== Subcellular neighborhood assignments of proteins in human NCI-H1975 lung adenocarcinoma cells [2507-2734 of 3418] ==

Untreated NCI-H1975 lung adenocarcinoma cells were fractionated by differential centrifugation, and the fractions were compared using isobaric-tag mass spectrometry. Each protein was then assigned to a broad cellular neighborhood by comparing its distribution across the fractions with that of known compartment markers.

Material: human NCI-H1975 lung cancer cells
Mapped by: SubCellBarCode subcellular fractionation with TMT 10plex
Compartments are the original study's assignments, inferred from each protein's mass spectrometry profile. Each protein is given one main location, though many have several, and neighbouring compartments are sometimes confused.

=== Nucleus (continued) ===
Roquin-1 (RC3H1)	UniProt's location: cytoplasm and p-body
Regulator of chromosome condensation (RCC1)
RCC1-like G exchanging factor-like protein (RCC1L)	UniProt's location: mitochondrion
Protein RCC2 (RCC2)
RNA 3'-terminal phosphate cyclase-like protein (RCL1)
Reticulocalbin-1 (RCN1)	UniProt's location: endoplasmic reticulum
Reticulocalbin-3 (RCN3)	UniProt's location: endoplasmic reticulum
REST corepressor 1 (RCOR1)
REST corepressor 3 (RCOR3)
ATP-dependent DNA helicase Q1 (RECQL)
ATP-dependent DNA helicase Q4 (RECQL4)
ATP-dependent DNA helicase Q5 (RECQL5)
Arginine-glutamic acid dipeptide repeats protein (RERE)
RE1-silencing transcription factor (REST)
RNA exonuclease 1 homolog (REXO1)
RNA exonuclease 4 (REXO4)
Replication factor C subunit 1 (RFC1)
Replication factor C subunit 3 (RFC3)
E3 ubiquitin-protein ligase COP1 (RFWD2)
MHC class II regulatory factor RFX1 (RFX1)
DNA-binding protein RFX7 (RFX7)
Regulatory factor X-associated protein (RFXAP)
Regulator of G-protein signaling 22 (RGS22)
Telomere-associated protein RIF1 (RIF1)
E3 ubiquitin-protein ligase RING1 (RING1)
Ribosomal oxygenase 2 (RIOX2)
Regulator of microtubule dynamics protein 1 (RMDN1)	UniProt's location: cytoplasm and cytoskeleton
RecQ-mediated genome instability protein 1 (RMI1)
E3 ubiquitin-protein transferase RMND5B (RMND5B)	UniProt's location: cytoplasm and cytosol
Ribonuclease H1 (RNASEH1)	UniProt's location: cytoplasm
Ribonuclease H2 subunit B (RNASEH2B)
Ribonuclease H2 subunit C (RNASEH2C)
E3 ubiquitin-protein ligase RNF10 (RNF10)
E3 ubiquitin-protein ligase Arkadia (RNF111)
E3 ubiquitin-protein ligase RNF113A (RNF113A)
E3 ubiquitin-protein ligase RNF138 (RNF138)
E3 ubiquitin-protein ligase RNF168 (RNF168)
E3 ubiquitin-protein ligase RNF169 (RNF169)
E3 ubiquitin-protein ligase RING2 (RNF2)
E3 ubiquitin-protein ligase BRE1A (RNF20)
E3 ubiquitin-protein ligase RNF220 (RNF220)
E3 ubiquitin-protein ligase BRE1B (RNF40)
E3 ubiquitin-protein ligase RNF8 (RNF8)
mRNA cap guanine-N(7) methyltransferase (RNMT)
RNA-binding protein with serine-rich domain 1 (RNPS1)
Retinitis pigmentosa 9 protein (RP9)
Replication protein A 70 kDa DNA-binding subunit (RPA1)
Replication protein A 32 kDa subunit (RPA2)
Replication protein A 14 kDa subunit (RPA3)
RPA-interacting protein (RPAIN)
Ribosome production factor 1 (RPF1)
Ribosome production factor 2 homolog (RPF2)
Large ribosomal subunit protein uL16 (RPL10)	UniProt's location: cytoplasm
Large ribosomal subunit protein uL1 (RPL10A)	UniProt's location: cytoplasm
Large ribosomal subunit protein uL5 (RPL11)
Large ribosomal subunit protein uL11 (RPL12)	UniProt's location: cytoplasm
Large ribosomal subunit protein eL13 (RPL13)	UniProt's location: cytoplasm
Large ribosomal subunit protein uL13 (RPL13A)	UniProt's location: cytoplasm
Large ribosomal subunit protein eL14 (RPL14)	UniProt's location: cytoplasm
Large ribosomal subunit protein eL15 (RPL15)	UniProt's location: cytoplasm
Large ribosomal subunit protein eL18 (RPL18)	UniProt's location: cytoplasm and cytosol
Large ribosomal subunit protein eL20 (RPL18A)	UniProt's location: cytoplasm
Large ribosomal subunit protein eL19 (RPL19)	UniProt's location: cytoplasm
Large ribosomal subunit protein eL21 (RPL21)	UniProt's location: cytoplasm and cytosol
Large ribosomal subunit protein eL22 (RPL22)	UniProt's location: cytoplasm
Ribosomal protein eL22-like (RPL22L1)
Large ribosomal subunit protein uL23 (RPL23A)
Large ribosomal subunit protein eL24 (RPL24)	UniProt's location: cytoplasm
Ribosomal protein uL24-like (RPL26L1)
Large ribosomal subunit protein eL27 (RPL27)	UniProt's location: cytoplasm and cytosol
Large ribosomal subunit protein uL15 (RPL27A)	UniProt's location: cytoplasm
Large ribosomal subunit protein eL28 (RPL28)	UniProt's location: cytoplasm
Large ribosomal subunit protein eL29 (RPL29)	UniProt's location: cytoplasm
Large ribosomal subunit protein uL3 (RPL3)
Large ribosomal subunit protein eL30 (RPL30)	UniProt's location: cytoplasm
Large ribosomal subunit protein eL31 (RPL31)	UniProt's location: cytoplasm
Large ribosomal subunit protein eL32 (RPL32)	UniProt's location: cytoplasm
Large ribosomal subunit protein eL34 (RPL34)	UniProt's location: cytoplasm and cytosol
Large ribosomal subunit protein uL29 (RPL35)	UniProt's location: cytoplasm
Large ribosomal subunit protein eL33 (RPL35A)	UniProt's location: cytoplasm
Large ribosomal subunit protein eL37 (RPL37)	UniProt's location: cytoplasm
Large ribosomal subunit protein eL43 (RPL37A)	UniProt's location: cytoplasm
Ribosomal protein uL3-like (RPL3L)
Large ribosomal subunit protein uL4 (RPL4)	UniProt's location: cytoplasm
Large ribosomal subunit protein uL18 (RPL5)
Large ribosomal subunit protein eL6 (RPL6)	UniProt's location: cytoplasm and cytosol
Large ribosomal subunit protein uL30 (RPL7)	UniProt's location: cytoplasm
Large ribosomal subunit protein eL8 (RPL7A)	UniProt's location: cytoplasm
Ribosomal protein uL30-like (RPL7L1)
Large ribosomal subunit protein uL2 (RPL8)	UniProt's location: cytoplasm
Large ribosomal subunit protein uL6 (RPL9)
Large ribosomal subunit protein uL10 (RPLP0)
Large ribosomal subunit protein P1 (RPLP1)
Large ribosomal subunit protein P2 (RPLP2)
Ribonuclease P protein subunit p14 (RPP14)
Ribonuclease P protein subunit p25 (RPP25)
Ribonuclease P protein subunit p25-like protein (RPP25L)
Ribonuclease P protein subunit p30 (RPP30)
Ribonuclease P protein subunit p38 (RPP38)
Ribonuclease P protein subunit p40 (RPP40)
Regulation of nuclear pre-mRNA domain-containing protein 1A (RPRD1A)
Regulation of nuclear pre-mRNA domain-containing protein 1B (RPRD1B)
Small ribosomal subunit protein eS10 (RPS10)
Small ribosomal subunit protein uS17 (RPS11)
Small ribosomal subunit protein eS12 (RPS12)
Small ribosomal subunit protein uS15 (RPS13)
Small ribosomal subunit protein uS11 (RPS14)
Small ribosomal subunit protein uS19 (RPS15)	UniProt's location: cytoplasm
Small ribosomal subunit protein uS9 (RPS16)
Small ribosomal subunit protein eS17 (RPS17)
Small ribosomal subunit protein uS13 (RPS18)	UniProt's location: cytoplasm
Small ribosomal subunit protein eS19 (RPS19)
Active regulator of SIRT1 (RPS19BP1)
Small ribosomal subunit protein uS5 (RPS2)
Small ribosomal subunit protein uS10 (RPS20)	UniProt's location: cytoplasm
Small ribosomal subunit protein eS21 (RPS21)	UniProt's location: cytoplasm and cytosol
Small ribosomal subunit protein uS12 (RPS23)
Small ribosomal subunit protein eS24 (RPS24)
Small ribosomal subunit protein eS25 (RPS25)	UniProt's location: cytoplasm
Small ribosomal subunit protein eS26 (RPS26)	UniProt's location: cytoplasm and cytosol
Ubiquitin-ribosomal protein eS31 fusion protein (RPS27A)
Small ribosomal subunit protein eS28 (RPS28)
Small ribosomal subunit protein uS14 (RPS29)	UniProt's location: cytoplasm and cytosol
Small ribosomal subunit protein uS3 (RPS3)
Small ribosomal subunit protein eS1 (RPS3A)
Small ribosomal subunit protein eS4, X isoform (RPS4X)
Small ribosomal subunit protein uS7 (RPS5)
Small ribosomal subunit protein eS6 (RPS6)
Ribosomal protein S6 kinase alpha-5 (RPS6KA5)
Small ribosomal subunit protein eS7 (RPS7)
Small ribosomal subunit protein eS8 (RPS8)
Small ribosomal subunit protein uS2 (RPSA)
Pseudouridylate synthase RPUSD2 (RPUSD2)
Ribosome-binding protein 1 (RRBP1)	UniProt's location: endoplasmic reticulum
Ribosomal RNA processing protein 1 homolog A (RRP1)
RRP12-like protein (RRP12)
RRP15-like protein (RRP15)
Ribosomal RNA processing protein 1 homolog B (RRP1B)
Ribosomal RNA processing protein 36 homolog (RRP36)
Ribosomal RNA-processing protein 7 homolog A (RRP7A)
Ribosomal RNA-processing protein 8 (RRP8)
U3 small nucleolar RNA-interacting protein 2 (RRP9)
Ribosome biogenesis regulatory protein homolog (RRS1)
Lysine-specific demethylase 9 (RSBN1)
Lysine-specific demethylase RSBN1L (RSBN1L)
Remodeling and spacing factor 1 (RSF1)
Ribosomal L1 domain-containing protein 1 (RSL1D1)
Probable ribosome biogenesis protein RLP24 (RSL24D1)
Serine/Arginine-related protein 53 (RSRC1)
Arginine/serine-rich coiled-coil protein 2 (RSRC2)
RNA-splicing ligase RtcB homolog (RTCB)
RNA polymerase-associated protein RTF1 homolog (RTF1)
RNA transcription, translation and transport factor protein (RTRAF)
Runt-related transcription factor 1 (RUNX1)
Runt-related transcription factor 2 (RUNX2)
AP-4 complex accessory subunit RUSC1 (RUSC1)
Retinoic acid receptor RXR-beta (RXRB)
Protein S100-A10 (S100A10)
Protein S100-A5 (S100A5)
S100P-binding protein (S100PBP)
Protein SAAL1 (SAAL1)
SUMO-activating enzyme subunit 1 (SAE1)
Scaffold attachment factor B1 (SAFB)
Scaffold attachment factor B2 (SAFB2)
Sterile alpha motif domain-containing protein 1 (SAMD1)
Sterile alpha motif domain-containing protein 11 (SAMD11)
Protein Smaug homolog 1 (SAMD4A)	UniProt's location: cytoplasm and cell projection
Protein Smaug homolog 2 (SAMD4B)
Sterile alpha motif domain-containing protein 9-like (SAMD9L)	UniProt's location: early endosome and mitochondrion
Deoxynucleoside triphosphate triphosphohydrolase SAMHD1 (SAMHD1)
Histone deacetylase complex subunit SAP18 (SAP18)
Histone deacetylase complex subunit SAP30 (SAP30)
SAP30-binding protein (SAP30BP)
Sarcosine dehydrogenase, mitochondrial (SARDH)	UniProt's location: mitochondrion
Serine--tRNA ligase, mitochondrial (SARS2)	UniProt's location: mitochondrion
U4/U6.U5 tri-snRNP-associated protein 1 (SART1)
Spliceosome associated factor 3, U4/U6 recycling protein (SART3)
Myotubularin-related protein 5 (SBF1)	UniProt's location: cytoplasm and perinuclear region
Protein strawberry notch homolog 1 (SBNO1)
Protein strawberry notch homolog 2 (SBNO2)
Splicing factor, arginine/serine-rich 19 (SCAF1)
SR-related and CTD-associated factor 4 (SCAF4)
SR-related and CTD-associated factor 8 (SCAF8)
SCAN domain-containing protein 1 (SCAND1)
Secretogranin-2 (SCG2)	UniProt's location: secreted
Sex comb on midleg-like protein 2 (SCML2)
Sodium channel modifier 1 (SCNM1)
Retinoid-inducible serine carboxypeptidase (SCPEP1)	UniProt's location: secreted
Protein SDA1 homolog (SDAD1)
Splicing regulator SDE2 (SDE2)
45 kDa calcium-binding protein (SDF4)	UniProt's location: Golgi and cytoplasm
Selenocysteine insertion sequence-binding protein 2 (SECISBP2)
Selenocysteine insertion sequence-binding protein 2-like (SECISBP2L)
Selenoprotein M (SELENOM)	UniProt's location: cytoplasm and perinuclear region
Sentrin-specific protease 2 (SENP2)
Sentrin-specific protease 3 (SENP3)
Sentrin-specific protease 6 (SENP6)
Selenide, water dikinase 1 (SEPHS1)
SERPINE1 mRNA-binding protein 1 (SERBP1)
Alpha-1-antitrypsin (SERPINA1)	UniProt's location: secreted and endoplasmic reticulum
Serpin H1 (SERPINH1)	UniProt's location: endoplasmic reticulum
Protein SET (SET)
Histone-lysine N-methyltransferase SETD1B (SETD1B)
Histone-lysine N-methyltransferase SETD2 (SETD2)
Histone-lysine N-methyltransferase SETD5 (SETD5)
Histone-lysine N-methyltransferase SETMAR (SETMAR)
Protein SETSIP (SETSIP)
Splicing factor 1 (SF1)
Splicing factor 3A subunit 1 (SF3A1)
Splicing factor 3A subunit 2 (SF3A2)
Splicing factor 3A subunit 3 (SF3A3)
Splicing factor 3B subunit 5 (SF3B5)
Scm-like with four MBT domains protein 1 (SFMBT1)
Splicing factor, proline- and glutamine-rich (SFPQ)
Swi5-dependent recombination DNA repair protein 1 homolog (SFR1)
Splicing factor, suppressor of white-apricot homolog (SFSWAP)
SAGA-associated factor 29 (SGF29)
Shugoshin 1 (SGO1)
Shugoshin 2 (SGO2)
SH3 domain-containing protein 21 (SH3D21)
E3 ubiquitin-protein ligase SHPRH (SHPRH)
Nucleotide exchange factor SIL1 (SIL1)	UniProt's location: endoplasmic reticulum
Paired amphipathic helix protein Sin3a (SIN3A)
SIN3-HDAC complex-associated factor (SINHCAF)
NAD-dependent protein deacetylase sirtuin-1 (SIRT1)
NAD-dependent protein deacylase sirtuin-6 (SIRT6)
NAD-dependent protein deacetylase sirtuin-7 (SIRT7)
Apoptosis regulatory protein Siva (SIVA1)